# TG 24:0_18:1_18:3

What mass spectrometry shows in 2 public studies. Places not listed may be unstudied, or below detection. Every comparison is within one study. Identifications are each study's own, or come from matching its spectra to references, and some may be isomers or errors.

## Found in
- bulb (Allium sativum)  1 study
- white adipose tissue (Homo sapiens)  1 study
- fruit (Solanum lycopersicum)  1 study